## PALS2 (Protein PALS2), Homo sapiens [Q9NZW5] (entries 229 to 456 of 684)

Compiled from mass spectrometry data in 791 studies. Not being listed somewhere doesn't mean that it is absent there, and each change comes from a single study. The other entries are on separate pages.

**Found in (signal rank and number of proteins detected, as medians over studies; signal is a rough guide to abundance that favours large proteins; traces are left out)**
1321N1 cells	no. 2900 of 11000 (1 study)
HFFF2 cells (Homo sapiens with Human betaherpesvirus 5)	no. 2300 of 6800 (1 study)
pancreatic tumor	no. 2600 of 8200 (2 studies, 2500 to 2600)
MelJuSo cells	no. 2000 of 5000 (2 studies, 1900 to 2100)
gastric cancer cell lines	no. 2400 of 7500 (1 study)
retinal pigment epithelium	no. 2400 of 7100 (1 study)
Ishikawa cells	no. 2300 of 6800 (1 study)
BT-20 cells	no. 2600 of 8100 (1 study)
MIA PaCa-2 cells	no. 2200 of 6100 (7 studies, 1500 to 3200)
HT-1080 cells	no. 2300 of 6600 (4 studies, 1700 to 3400)
LUHMES cells	no. 2000 of 4700 (2 studies, 1800 to 2100)
cholangiocytes	no. 2500 of 7500 (1 study)
OECM-1 cells	no. 2400 of 6700 (1 study)
placenta barrier model	no. 2400 of 7000 (1 study)
T24 cells	no. 2200 of 5700 (3 studies, 1900 to 2200)
HEK293T cells (Homo sapiens with Severe acute respiratory syndrome coronavirus 2)	no. 2100 of 5200 (1 study)
LPS141 cells	no. 2400 of 6600 (1 study)
iPSC-derived neuronal cells	no. 2600 of 7600 (1 study)
glioma stem cells	no. 2700 of 8500 (2 studies, 2200 to 3200)
A431 cells	no. 2600 of 8000 (2 studies, 1700 to 3500)
lung adenocarcinoma cells	no. 2500 of 7100 (2 studies, 840 to 4100)
bone marrow mesenchymal stromal cells	no. 2100 of 4800 (2 studies, 1800 to 2300)
Ewing sarcoma xenograft tumors (Homo sapiens with Mus musculus)	no. 2200 of 5600 (1 study)
iPSC-derived myoblasts	no. 2200 of 5700 (1 study)
Jurkat cells	no. 2400 of 6800 (11 studies, middle half 2200 to 2800)
Calu-3 cells	no. 2600 of 7400 (2 studies, 1900 to 3200)
fibroblasts	no. 2500 of 7000 (4 studies, 2200 to 2900)
A549 cells (Homo sapiens with Human adenovirus C serotype 5)	no. 2200 of 5600 (1 study)
coronary artery smooth muscle cells	no. 1800 of 3700 (2 studies, 1600 to 2100)
NBL-S cells	no. 1900 of 3900 (1 study)
ME-1 cells	no. 2300 of 5800 (1 study)
MOLM-13 cells	no. 2300 of 5800 (3 studies, 1400 to 3400)
SeAx cells	no. 1800 of 3500 (1 study)
liver endothelial cells	no. 2800 of 8400 (1 study)
urothelial cells	no. 2600 of 7500 (1 study)
urothelial cells (Homo sapiens with BK polyomavirus)	no. 2600 of 7500 (1 study)
SW480 and SW620 cells	no. 1800 of 3700 (1 study)
KG-1 cells	no. 2300 of 6000 (1 study)
cancer-associated fibroblasts	no. 2500 of 6700 (2 studies, 2400 to 2600)
A2780 cells	no. 2600 of 7300 (3 studies, 2100 to 2800)
mesenchymal stem cells	no. 2500 of 6900 (2 studies, 710 to 4300)
Caco-2 cells (Homo sapiens with Severe acute respiratory syndrome coronavirus 2)	no. 2200 of 5100 (4 studies, 1600 to 2600)
HBLAK cells	no. 1500 of 2400 (1 study)
22Rv1 cells	no. 2500 of 6700 (3 studies, 1300 to 3400)
SK-MEL-28 cells	no. 3200 of 11000 (1 study)
QBI-293 cells	no. 2600 of 7000 (1 study)
U-87 MG cells	no. 2800 of 7900 (2 studies, 2700 to 2800)
MCF10A cells	no. 2700 of 7200 (5 studies, 2500 to 3400)
HepG2 cells	no. 2800 of 7700 (13 studies, middle half 2500 to 3100)
colon cancer cells	no. 2500 of 6100 (1 study)
hepatic stellate cells	no. 2500 of 6400 (1 study)
OV231 cells	no. 2700 of 7200 (1 study)
AMO-1 cells	no. 2000 of 3900 (2 studies, 1100 to 2900)
Hs 578T cells	no. 2400 of 5600 (2 studies, 1600 to 3100)
U1 cells (Homo sapiens with Human immunodeficiency virus 1)	no. 2600 of 6400 (1 study)
dermal microvascular endothelial cells	no. 2600 of 6700 (2 studies, 2000 to 3200)
A549 cells (Homo sapiens with Severe acute respiratory syndrome coronavirus 2)	no. 2000 of 4100 (4 studies, 1100 to 2300)
HaCaT cells	no. 2900 of 8400 (3 studies, 1700 to 3300)
AsPC-1 cells	no. 2600 of 6700 (1 study)
BLM cells	no. 2800 of 7700 (1 study)
NB4 cells	no. 2500 of 6000 (1 study)
U937 cells	no. 2600 of 6400 (3 studies, 1900 to 3200)
telencephalic organoids	no. 2500 of 5900 (1 study)
skin	no. 2400 of 5400 (1 study)
differentiated neurons	no. 1800 of 3200 (1 study)
UM-UC-3 cells	no. 2300 of 5200 (1 study)
HCT116 cells	no. 2500 of 6000 (25 studies, middle half 2000 to 2900)
OVCAR-3 cells	no. 3000 of 8700 (2 studies, 2900 to 3200)
HFF-1 cells	no. 2800 of 7200 (2 studies, 2200 to 3300)
T cells	no. 2200 of 4400 (1 study)
NCI-H1650 cells	no. 1900 of 3300 (1 study)
gingival fibroblasts (Homo sapiens with Human alphaherpesvirus 1)	no. 2400 of 5200 (1 study)
melanoma	no. 2800 of 7400 (2 studies, 1600 to 4000)
tumor pericytes	no. 2500 of 5600 (1 study)
OPM-2 cells	no. 3000 of 8100 (1 study)
Expi293F cells	no. 1900 of 3400 (1 study)
BT-549 cells	no. 2800 of 7000 (3 studies, 1900 to 3200)
RMG-1 cells	no. 1700 of 2500 (1 study)
hepatocyte-like cells	no. 1900 of 3300 (1 study)
olfactory mucosa	no. 1900 of 3300 (1 study)
Caki-2 cells	no. 1900 of 3300 (1 study)
vertebra bone marrow	no. 2400 of 5400 (1 study)
HMy2.C1R cells	no. 2900 of 7700 (1 study)
A1847 cells	no. 2200 of 4400 (1 study)
kidney	no. 2200 of 4500 (3 studies, 1800 to 2500)
fibroblasts (Homo sapiens with Murine respirovirus)	no. 2800 of 7300 (1 study)
H1299 cells	no. 2900 of 7500 (2 studies, 2400 to 3300)
K562 cells	no. 2600 of 6200 (17 studies, middle half 1600 to 3200)
RPMI-8226 cells	no. 2600 of 6200 (2 studies, 2300 to 3000)
HK-2 cells (Homo sapiens with Severe acute respiratory syndrome coronavirus 2)	no. 2200 of 4300 (1 study)
UPMD2 cells	no. 1900 of 3200 (1 study)
lung tumor	no. 2800 of 6800 (2 studies, 1400 to 4200)
cortical organoids	no. 2400 of 4900 (3 studies, 1500 to 2600)
ES-2 cells	no. 2300 of 4800 (1 study)
PC-3 cells	no. 2800 of 6900 (7 studies, 2300 to 4000)
kidney cortex	no. 2600 of 6200 (1 study)
ACHN cells	no. 2000 of 3400 (1 study)
THP-1 cells	no. 2600 of 6000 (7 studies, 1400 to 3600)
HEL92.1.7 cells	no. 2600 of 5800 (1 study)
skin fibroblasts	no. 2600 of 5700 (3 studies, 680 to 2600)
breast	no. 2800 of 6600 (2 studies, 2200 to 3300)
OKF6/TERT1 cells	no. 2200 of 4100 (1 study)
SET-2 cells	no. 2600 of 5900 (1 study)
MKL-1 cells (Homo sapiens with Merkel cell polyomavirus)	no. 2200 of 3900 (1 study)
iPSC-derived cardioids	no. 2300 of 4600 (1 study)
HepaRG cells	no. 1700 of 2400 (1 study)
OCI-AML5 cells	no. 2700 of 5900 (1 study)
Panc-1 cells	no. 2800 of 6600 (5 studies, 2300 to 3200)
high-grade glioma	no. 2000 of 3500 (2 studies, 1000 to 3000)
LX-2 cells	no. 3000 of 7300 (2 studies, 2300 to 3700)
451Lu cells	no. 2200 of 4000 (1 study)
MDA-MB-231 cells	no. 2600 of 5600 (21 studies, middle half 2100 to 2800)
Huh7 xenograft tumor (Homo sapiens with Mus musculus)	no. 2300 of 4400 (1 study)
PEO1 cells	no. 2800 of 6300 (1 study)
occipital artery	no. 2300 of 4200 (1 study)
KM12 cells	no. 2900 of 6700 (1 study)
HT-29 cells	no. 3200 of 8300 (4 studies, 2900 to 3700)
brainstem organoids	no. 1900 of 3000 (1 study)
1BR3-hTERT cells	no. 3100 of 7400 (1 study)
foreskin fibroblasts	no. 3000 of 7200 (1 study)
HUVEC	no. 3100 of 7500 (4 studies, 2500 to 3900)
aortic smooth muscle cells	no. 2600 of 5300 (1 study)
brown adipocytes	no. 2000 of 3100 (1 study)
Burkitt lymphoma tumor	no. 2500 of 4900 (1 study)
JeKo-1 cells	no. 2700 of 5500 (1 study)
TIG-3 cells	no. 3000 of 6700 (1 study)
hepatic progenitor cells	no. 2100 of 3400 (1 study)
H441 cells	no. 3200 of 7700 (2 studies, 2800 to 3600)
143B cells	no. 2400 of 4500 (1 study)
Ramos cells	no. 2700 of 5500 (4 studies, 1700 to 4000)
NCI-H2030 cells	no. 2900 of 6200 (1 study)
low-grade serous ovarian carcinoma cell lines	no. 2700 of 5500 (1 study)
cardiac organoids	no. 2600 of 5100 (2 studies, 2100 to 3100)
patient-derived tumoroids	no. 3000 of 6600 (1 study)
MRC-5 cells	no. 2800 of 5900 (1 study)
primary hepatocytes	no. 2700 of 5400 (2 studies, 2500 to 2900)
breast tumor	no. 2400 of 4100 (1 study)
Caki-1 cells	no. 2100 of 3400 (1 study)
exocrine pancreas parenchyma	no. 2800 of 5900 (1 study)
HCT-15 cells	no. 2800 of 5900 (2 studies, 1900 to 3800)
PLB-985 cells	no. 2900 of 5900 (1 study)
pleura	no. 2800 of 5500 (1 study)
MRC-5 cells (Homo sapiens with Simian adenovirus Y25 with Severe acute respiratory syndrome coronavirus 2)	no. 2900 of 5900 (1 study)
ChiPS4 cells	no. 2300 of 3900 (1 study)
cardiac fibroblasts	no. 2300 of 3900 (1 study)
SK-BR-3 cells	no. 2800 of 5700 (2 studies, 2600 to 3000)
granulosa cells	no. 2500 of 4600 (3 studies, 1900 to 2700)
OCI-AML2 cells	no. 2700 of 5200 (2 studies, 1900 to 3600)
pelvis bone marrow	no. 2800 of 5500 (1 study)
Merkel cell carcinoma xenograft tumor (Homo sapiens with Mus musculus)	no. 3900 of 11000 (1 study)
brain endothelial cells	no. 3500 of 8500 (1 study)
keratinocytes	no. 2500 of 4500 (2 studies, 2400 to 2600)
cardiac endothelial cells	no. 3500 of 8400 (1 study)
liver	no. 2700 of 5000 (12 studies, middle half 2600 to 3200)
A549 cells (Homo sapiens with Influenza B virus)	no. 2800 of 5300 (1 study)
LS180 cells	no. 4000 of 11000 (1 study)
H226 cells	no. 2200 of 3100 (1 study)
luminal progenitor cells	no. 2900 of 5800 (1 study)
ovarian tumor	no. 3500 of 8100 (2 studies, 3100 to 3800)
WPMY-1 cells	no. 2100 of 3100 (1 study)
MOLT-4 cells	no. 2900 of 5600 (2 studies, 2600 to 3200)
diffuse intrinsic pontine glioma cells	no. 2500 of 4100 (1 study)
skin tumor	no. 3100 of 6500 (1 study)
NCI-H660 cells	no. 3800 of 9500 (1 study)
kidney endothelial cells	no. 3600 of 8500 (1 study)
KGN cells	no. 2600 of 4600 (2 studies, 2500 to 2800)
skeletal muscle myotubes	no. 2300 of 3400 (2 studies, 2200 to 2400)
blood outgrowth endothelial cells	no. 3600 of 8300 (1 study)
aortic endothelial cells	no. 3600 of 8600 (1 study)
myotubes	no. 2700 of 4800 (1 study)
OE33 cells	no. 2900 of 5500 (1 study)
MCF-7 cells	no. 3400 of 7400 (13 studies, middle half 2800 to 4100)
SUM159PT cells	no. 3100 of 6000 (4 studies, 2500 to 3800)
skull	no. 2600 of 4200 (2 studies, 1900 to 3200)
MDA-MB-468 cells	no. 3300 of 6700 (3 studies, 3100 to 3700)
SCaBER cells	no. 2900 of 5400 (1 study)
MDA-MB-231-LM2 cells	no. 3000 of 5600 (1 study)
A549-ACE2 cells (Homo sapiens with Severe acute respiratory syndrome-related coronavirus)	no. 3000 of 5700 (1 study)
lymphoma cell lines	no. 3800 of 9100 (1 study)
lung endothelial cells	no. 3700 of 8500 (1 study)
EA.hy926 cells	no. 3600 of 7900 (2 studies, 3400 to 3900)
iPSC-derived cortical neurons	no. 3000 of 5500 (2 studies, 3000 to 3100)
dermal lymphatic endothelial cells	no. 2800 of 4600 (1 study)
OVCAR-8 cells	no. 3200 of 6300 (2 studies, 2600 to 3900)
THP-1 macrophages (Homo sapiens with Vaccinia virus)	no. 3500 of 7200 (1 study)
bile duct	no. 2800 of 4600 (1 study)
AC16 cells	no. 3300 of 6500 (2 studies, 2400 to 4200)
iPSC-derived dopaminergic neurons	no. 3900 of 8800 (1 study)
HFFF-TERT fibroblasts (Homo sapiens with Human betaherpesvirus 5)	no. 3500 of 7000 (2 studies, 3200 to 3700)
EGI-1 cells	no. 3200 of 5800 (1 study)
prostate cancer cells	no. 3800 of 8400 (2 studies, 3700 to 3900)
VL-17A cells	no. 3300 of 6100 (1 study)
LOUCY cells	no. 2500 of 3600 (1 study)
iPSC-derived retinal pigment epithelium	no. 3700 of 7600 (1 study)
SK-OV-3 cells	no. 2900 of 4900 (1 study)
MCF7 and T47D cells	no. 3600 of 7400 (1 study)
LS174T cells	no. 3300 of 6000 (1 study)
SIG-M5 cells	no. 3200 of 5800 (1 study)
dermal fibroblasts	no. 3300 of 5900 (5 studies, 2900 to 4000)
RCC4 cells	no. 3400 of 6300 (1 study)
bone marrow plasma cells	no. 3000 of 4900 (2 studies, 2500 to 3500)
IGROV1 cells	no. 3100 of 5200 (1 study)
MFM223 and MDA-MB-231 cells	no. 3600 of 6900 (1 study)
THP-1 macrophages	no. 3600 of 7100 (1 study)
WaGa cells (Homo sapiens with Merkel cell polyomavirus)	no. 2800 of 4200 (1 study)
LGG275 astrocytoma cells	no. 3200 of 5300 (1 study)
HMC3 cells	no. 3900 of 8100 (2 studies, 3300 to 4500)
CD8+ CAR-T cells	no. 3500 of 6400 (1 study)
iPSC-derived endothelial cells	no. 3600 of 6700 (1 study)
HPAC cells	no. 3400 of 6100 (1 study)
UT-7 cells	no. 3400 of 5900 (1 study)
BJ-5ta cells	no. 3500 of 6400 (1 study)
cultured breast cell line	no. 3700 of 6900 (1 study)
endothelial colony forming cells	no. 4000 of 8300 (1 study)
limbal epithelial stem cells	no. 2800 of 4100 (1 study)
choroid plexus organoids	no. 3500 of 6300 (1 study)
LS1034 cells	no. 4000 of 7900 (1 study)
GP2d cells	no. 3500 of 6200 (1 study)
SK-MEL-147 cells	no. 4000 of 8000 (1 study)
EBC-1 cells	no. 3800 of 7100 (1 study)
KM12C cells	no. 3800 of 6800 (1 study)
PNT1A cells	no. 3300 of 5300 (1 study)
adrenal gland	no. 3800 of 6900 (2 studies, 3700 to 4000)
liver sinusoidal endothelial cells	no. 3800 of 6800 (1 study)
SK-N-BE(2)-C cells	no. 3200 of 4700 (1 study)
ovarian carcinoma	no. 3100 of 4400 (1 study)
pancreatic stroma	no. 3400 of 5300 (1 study)
tumor	no. 3700 of 6200 (1 study)